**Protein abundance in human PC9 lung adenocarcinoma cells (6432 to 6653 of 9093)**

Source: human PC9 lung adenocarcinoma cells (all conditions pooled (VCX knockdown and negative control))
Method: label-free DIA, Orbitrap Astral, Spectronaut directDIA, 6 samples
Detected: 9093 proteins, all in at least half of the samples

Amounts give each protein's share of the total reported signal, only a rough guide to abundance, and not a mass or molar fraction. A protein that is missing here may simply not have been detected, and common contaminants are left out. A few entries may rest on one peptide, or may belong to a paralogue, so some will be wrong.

dermatan-sulfate epimerase precursor (124494231): 12 ppm; signal transducer and activator of transcription 5A (21618342): 12 ppm; kinesin-like protein KIFC3 isoform 2 (194294510): 12 ppm; dual specificity mitogen-activated protein kinase kinase 3 isoform A (21618347): 12 ppm; beta-1,4-galactosyltransferase 3 (315467844): 12 ppm; toll-like receptor 2 precursor (19718734): 12 ppm; putative ATP-dependent RNA helicase DHX57 (39777586): 12 ppm; growth arrest-specific protein 6 isoform 2 (221316735): 12 ppm; lysine-specific demethylase 5B (57242796): 12 ppm; probable aminopeptidase NPEPL1 isoform 1 (47155554): 12 ppm; PR domain zinc finger protein 2 isoform a (20336258): 12 ppm; E3 ubiquitin-protein ligase UBR2 isoform 1 (27597061): 12 ppm; centromere protein V (56118234): 12 ppm; protein angel homolog 2 (36030946): 12 ppm; zinc finger protein 768 (146198654): 12 ppm; dehydrogenase/reductase SDR family member 13 precursor (146231950): 12 ppm; poly(A) RNA polymerase GLD2 (167555099): 12 ppm; rhophilin-2 (228008333): 12 ppm; DNA repair protein XRCC3 (153946430): 12 ppm; kelch repeat and BTB domain-containing protein 2 (223468659): 12 ppm; protein unc-45 homolog A isoform 3 (89179321): 12 ppm; serine/threonine-protein kinase Chk2 isoform c (54112407): 12 ppm; B-cell receptor-associated protein 29 isoform b (56549091): 12 ppm; anaphase-promoting complex subunit 16 isoform 1 (335892801): 12 ppm; SLIT-ROBO Rho GTPase-activating protein 2 isoform a (112363100): 12 ppm.
nucleoside diphosphate-linked moiety X motif 6 isoform a (20149583): 12 ppm; lipid phosphate phosphohydrolase 1 isoform 1 (29171736): 12 ppm; WD repeat and FYVE domain-containing protein 2 (16418439): 12 ppm; guanine nucleotide-binding protein subunit alpha-12 (42476111): 12 ppm; programmed cell death protein 7 (22027541): 12 ppm; kelch-like protein 12 (11056006): 12 ppm; cytoplasmic tRNA 2-thiolation protein 2 isoform 1 (61676106): 12 ppm; NEDD4-binding protein 1 (48928019): 12 ppm; neurogenic locus notch homolog protein 3 precursor (134244285): 12 ppm; LIM domain-containing protein 1 (7657307): 12 ppm; E3 ubiquitin-protein ligase RFWD3 (71143112): 12 ppm; cyclin-dependent kinase 11A isoform 4 (148763345): 12 ppm; tRNA-dihydrouridine(16/17) synthase (40807366): 12 ppm; beta-1,4-galactosyltransferase 4 (47078258): 12 ppm; PAX-interacting protein 1 (93141033): 12 ppm; next to BRCA1 gene 1 protein (14110381): 12 ppm; protein FAM102A isoform a (78191787): 12 ppm; palmitoyltransferase ZDHHC7 isoform 2 (224493956): 12 ppm; mini-chromosome maintenance complex-binding protein isoform 2 (373838727): 12 ppm; EF-hand calcium-binding domain-containing protein 14 (7662160): 12 ppm; bestrophin-4 (23397576): 12 ppm; cytoskeleton-associated protein 2-like (167466272): 12 ppm; centrin-3 (46397403): 12 ppm; ankyrin repeat and IBR domain-containing protein 1 (148596953): 11 ppm; paxillin isoform 4 (170932518): 11 ppm.
kelch repeat and BTB domain-containing protein 6 (45333883): 11 ppm; chymotrypsinogen B precursor (118498341): 11 ppm; sorting nexin-19 (157502171): 11 ppm; kinetochore protein Spc25 (10190716): 11 ppm; peptide-N(4)-(N-acetyl-beta-glucosaminyl)asparagine amidase isoform 1 (21314690): 11 ppm; tetraspanin-13 (7657373): 11 ppm; zinc finger and BTB domain-containing protein 11 (166235167): 11 ppm; ADP-ribosylation factor-binding protein GGA3 isoform long (20336267): 11 ppm; trafficking protein particle complex subunit 2 isoform 2 (291045294): 11 ppm; ankyrin-1 isoform 9 (215598574): 11 ppm; phospholipid scramblase 3 (320118922): 11 ppm; N(G),N(G)-dimethylarginine dimethylaminohydrolase 2 (7524354): 11 ppm; sodium/hydrogen exchanger 7 isoform 2 precursor (14211919): 11 ppm; TBC1 domain family member 20 (21389447): 11 ppm; homeobox protein PKNOX1 (28866955): 11 ppm; arf-GAP with Rho-GAP domain, ANK repeat and PH domain-containing protein 2 (21264592): 11 ppm; probable ATP-dependent RNA helicase DDX58 (27881482): 11 ppm; uncharacterized protein C14orf119 (8923615): 11 ppm; mono (46195794): 11 ppm; phosphorylase b kinase regulatory subunit alpha, liver isoform (4505781): 11 ppm; dynein heavy chain 17, axonemal (256542310): 11 ppm; engulfment and cell motility protein 3 (87298935): 11 ppm; charged multivesicular body protein 4a (40548422): 11 ppm; tripartite motif-containing protein 38 (5454014): 11 ppm; proline and serine-rich protein 1 (125656155): 11 ppm.
protein CCSMST1 precursor (440309863): 11 ppm; cell death regulator Aven (9966841): 11 ppm; cyclin-Y isoform 1 (32171247): 11 ppm; serine/threonine-protein kinase RIO3 (22325377): 11 ppm; phosphatidylinositol 3-kinase regulatory subunit alpha isoform 1 (32455248): 11 ppm; paralemmin-2 isoform a (290491128): 11 ppm; serine/threonine-protein kinase/endoribonuclease IRE1 precursor (153946421): 11 ppm; kit ligand isoform b precursor (4505175): 11 ppm; pecanex-like protein 3 (157743252): 11 ppm; unconventional myosin-Vb (122937345): 11 ppm; protein FAM127A (118200335): 11 ppm; zinc finger FYVE domain-containing protein 19 isoform 1 (116268103): 11 ppm; caspase recruitment domain-containing protein 6 (16554564): 11 ppm; palmitoyltransferase ZDHHC18 (45433499): 11 ppm; armadillo repeat-containing protein 8 isoform 1 (47458045): 11 ppm; DNA-binding protein SMUBP-2 (119392094): 11 ppm; histone acetyltransferase KAT6B isoform 1 (100816397): 11 ppm; peroxisomal membrane protein 4 isoform a (34452734): 11 ppm; uncharacterized LOC101059922 (410173613): 11 ppm; hepatoma-derived growth factor-related protein 3 (7705320): 11 ppm; WD repeat-containing protein 59 (58331266): 11 ppm; transmembrane protein 242 (24431987): 11 ppm; histone acetyltransferase KAT8 isoform 1 (226371636): 11 ppm; oxidized low-density lipoprotein receptor 1 isoform 1 (4505501): 11 ppm; aryl hydrocarbon receptor precursor (4502003): 11 ppm.
AN1-type zinc finger protein 1 isoform a (282847406): 11 ppm; metaxin-3 isoform 1 (267844828): 11 ppm; transcription regulator protein BACH1 (45827690): 11 ppm; arf-GAP with SH3 domain, ANK repeat and PH domain-containing protein 2 isoform a (4502249): 11 ppm; neugrin precursor (75677385): 11 ppm; proline-rich protein 11 (88703045): 11 ppm; HEAT repeat-containing protein 5B (55749742): 11 ppm; F-box/SPRY domain-containing protein 1 (157743247): 11 ppm; gametogenetin-binding protein 2 (13376245): 11 ppm; U6 snRNA phosphodiesterase isoform 1 (42716283): 11 ppm; N-lysine methyltransferase SMYD2 (188035871): 11 ppm; ribonuclease P protein subunit p21 isoform 2 (13376253): 11 ppm; protein phosphatase Slingshot homolog 1 isoform 1 (239047414): 11 ppm; E3 ubiquitin-protein ligase rififylin (62865649): 11 ppm; shugoshin-like 1 isoform A1 (312922333): 11 ppm; membrane-bound transcription factor site-2 protease (7706693): 11 ppm; AP-1 complex-associated regulatory protein isoform a (190358499): 11 ppm; protein O-mannosyl-transferase 2 (32455271): 11 ppm; testis-expressed sequence 30 protein (208610009): 11 ppm; dynein heavy chain 5, axonemal (19115954): 11 ppm; tyrosine-protein phosphatase non-receptor type substrate 1 precursor (91105767): 11 ppm; tumor protein p73 isoform b (187828902): 11 ppm; putative sodium-coupled neutral amino acid transporter 9 isoform 1 (222418629): 11 ppm; atrial natriuretic peptide receptor 3 isoform 1 precursor (324120921): 11 ppm; putative homeodomain transcription factor 2 isoform 1 (188219569): 11 ppm.
very low-density lipoprotein receptor isoform b precursor (65301164): 11 ppm; DNA-directed RNA polymerase III subunit RPC9 isoform a (7656977): 11 ppm; proton-coupled amino acid transporter 1 (41352721): 11 ppm; receptor tyrosine-protein kinase erbB-3 isoform 1 precursor (54792100): 11 ppm; membrane progestin receptor alpha (30410020): 11 ppm; stromal membrane-associated protein 1 isoform B (21264558): 11 ppm; arf-GAP with SH3 domain, ANK repeat and PH domain-containing protein 1 isoform 2 (351542238): 11 ppm; synaptosomal-associated protein 47 (224465202): 11 ppm; vacuolar protein sorting-associated protein 37C (57863314): 11 ppm; single Ig IL-1-related receptor (205277451): 11 ppm; 5'(3')-deoxyribonucleotidase, cytosolic type isoform 1 (7657033): 11 ppm; chloride channel protein 2 isoform 1 (156104869): 11 ppm; NEDD8-conjugating enzyme UBE2F isoform 1 (507144077): 11 ppm; tudor domain-containing protein 7 (112293287): 11 ppm; four and a half LIM domains protein 3 isoform 1 (54112385): 11 ppm; tyrosine-protein kinase SgK223 (157909822): 11 ppm; UDP-GalNAc:beta-1,3-N-acetylgalactosaminyltransferase 1 (84452146): 11 ppm; glutaredoxin 2 isoform 1 (21361507): 11 ppm; cystatin-M precursor (4503113): 11 ppm; cytochrome P450 2U1 (34098959): 11 ppm; nucleoside diphosphate kinase 7 isoform a (7019465): 11 ppm; RNA-binding protein MEX3D isoform 1 (165905613): 11 ppm; aminoacylase-1 isoform a (312032403): 11 ppm; N-acetylglucosamine-1-phosphodiester alpha-N-acetylglucosaminidase precursor (66346700): 11 ppm; proteasome assembly chaperone 3 (197245458): 11 ppm.
DNA polymerase epsilon subunit 2 isoform 3 (309747081): 11 ppm; N-acetylgalactosamine kinase isoform 1 (4503897): 11 ppm; BCL2/adenovirus E1B 19 kDa protein-interacting protein 3-like (4757860): 11 ppm; caspase recruitment domain-containing protein 10 (51093861): 11 ppm; cytosolic phospholipase A2 (23943920): 11 ppm; centromere protein N isoform 1 (395132491): 11 ppm; pleckstrin (156616273): 11 ppm; acyl-CoA dehydrogenase family member 10 isoform a (211971008): 11 ppm; diacylglycerol kinase zeta isoform 3 (313103001): 11 ppm; zinc finger CCHC domain-containing protein 4 (148886718): 11 ppm; MBT domain-containing protein 1 (158508476): 11 ppm; bile acyl-CoA synthetase precursor (13325057): 11 ppm; serine dehydratase-like (19923959): 11 ppm; calpain-15 (5032105): 11 ppm; protein jagged-2 isoform a precursor (21704277): 11 ppm; palmitoyltransferase ZDHHC17 (103471993): 11 ppm; bisphosphoglycerate mutase (40353764): 11 ppm; UPF0369 protein C6orf57 precursor (46275839): 11 ppm; acyl-CoA:lysophosphatidylglycerol acyltransferase 1 (7661996): 11 ppm; POTE ankyrin domain family member H (209977003): 11 ppm; E3 ubiquitin-protein ligase SMURF2 (12232397): 11 ppm; uncharacterized protein C1orf43 isoform 1 (14149688): 11 ppm; CWF19-like protein 2 (169234949): 11 ppm; mothers against decapentaplegic homolog 4 (4885457): 11 ppm; sorting nexin-11 (23111028): 11 ppm.
GATS-like protein 2 (222831645): 11 ppm; F-box/LRR-repeat protein 20 isoform 1 (27734755): 11 ppm; calmin (19923599): 11 ppm; centromere protein X isoform 1 (401871066): 11 ppm; 7-methylguanosine phosphate-specific 5'-nucleotidase (294459996): 11 ppm; DIS3-like exonuclease 2 isoform 1 (134288890): 11 ppm; centromere protein K (388490144): 11 ppm; phosphatidylinositol 4,5-bisphosphate 3-kinase catalytic subunit alpha isoform (54792082): 11 ppm; WD repeat-containing protein 7 isoform 1 (73747877): 11 ppm; serine/threonine-protein phosphatase 2A 56 kDa regulatory subunit beta isoform (5453952): 11 ppm; zinc finger protein 740 (51972182): 11 ppm; RING finger protein 214 isoform 1 (116235456): 11 ppm; iron-sulfur cluster assembly 1 homolog, mitochondrial precursor (52426768): 11 ppm; cysteine-rich protein 2-binding protein (258679433): 11 ppm; tumor protein D54 isoform b (40805866): 11 ppm; high mobility group nucleosome-binding domain-containing protein 3 isoform HMGN3a (20270186): 11 ppm; ninein-like protein (55749678): 11 ppm; polycomb group RING finger protein 3 (31742478): 11 ppm; ubiquitin-associated domain-containing protein 1 (55770884): 11 ppm; beta-arrestin-2 isoform 5 (382545254): 11 ppm; four and a half LIM domains protein 1 isoform 1 (228480211): 11 ppm; T-cell immunomodulatory protein precursor (21361933): 11 ppm; transcriptional adapter 2-alpha isoform a (260656022): 11 ppm; spindle and kinetochore-associated protein 3 isoform 1 (260763910): 11 ppm; APITD1-CORT protein isoform 4 (395394019): 11 ppm.
midkine isoform a precursor (396080281): 11 ppm; acetoacetyl-CoA synthetase (31982927): 11 ppm; protein Churchill isoform 2 (323276622): 11 ppm; arginine-glutamic acid dipeptide repeats protein isoform a (112382224): 11 ppm; UPF0688 protein C1orf174 (224591399): 11 ppm; AT-rich interactive domain-containing protein 4A isoform II (115334673): 11 ppm; rho GTPase-activating protein 21 (203097003): 11 ppm; cadherin-13 isoform 2 (333944015): 11 ppm; E3 ubiquitin-protein ligase CBL-B (54112420): 11 ppm; polycomb group RING finger protein 2 (6005964): 11 ppm; transmembrane anterior posterior transformation protein 1 homolog (130977756): 11 ppm; zinc finger protein 24 (190610012): 11 ppm; centromere protein P (59709758): 11 ppm; tyrosine-protein phosphatase non-receptor type 13 isoform 1 (18375646): 11 ppm; centrosomal protein of 76 kDa isoform a (21314728): 11 ppm; C15orf38-AP3S2 fusion protein (312261267): 11 ppm; inositol monophosphatase 2 (7657236): 11 ppm; transmembrane protein with metallophosphoesterase domain isoform 1 (210031196): 10 ppm; gap junction beta-3 protein (54607056): 10 ppm; ETS-related transcription factor Elf-2 isoform 1 (42544172): 10 ppm; uncharacterized family 31 glucosidase KIAA1161 (153791946): 10 ppm; MAP3K12-binding inhibitory protein 1 isoform 1 (222080053): 10 ppm.